## Transcriptional repressor ILP1 (ILP1) in Arabidopsis thaliana

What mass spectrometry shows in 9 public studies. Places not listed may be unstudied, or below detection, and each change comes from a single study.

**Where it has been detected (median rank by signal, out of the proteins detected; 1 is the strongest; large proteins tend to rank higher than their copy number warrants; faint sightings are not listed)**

seed; #3100 of 7800 (1 study)
shoot; #2300 of 3700 (1 study)
leaf; #2900 of 4300 (1 study)
root; #3100 of 4700 (2 studies, 3000 to 3100)
whole plant; #4800 of 10000 (1 study)

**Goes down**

imbibed (48 h) vs freshly harvested seeds, polysomal fraction, in seeds of Arabidopsis thaliana accession Col-0: 4.2x (n=3)

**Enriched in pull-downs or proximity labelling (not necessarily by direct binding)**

GBPL3-TurboID-3HA pull-down vs wild-type control pull-down, in streptavidin pull-downs from biotin-treated 7-day-old Arabidopsis thaliana seedlings: quantified only in GBPL3 bait (n=2)
ACINUS-TurboID vs TurboID-YFP control, in streptavidin pull-downs from 10-day-old Arabidopsis thaliana seedlings: 3.9x (n=3)
ACINUSΔRSB-TurboID vs TurboID-YFP control, in streptavidin pull-downs from 10-day-old Arabidopsis thaliana seedlings: 2.1x (n=3)
PININ-TurboID vs TurboID-YFP control, in streptavidin pull-downs from 10-day-old Arabidopsis thaliana seedlings: 7.2x (n=3)
SR45-TurboID vs TurboID-YFP control, in streptavidin pull-downs from 10-day-old Arabidopsis thaliana seedlings: 5.3x (n=3)
RSB-TurboID pull-down vs YFP-TurboID control, in streptavidin pull-downs from biotin-treated Arabidopsis thaliana seedlings expressing TurboID fusions: 2.3x (n=3)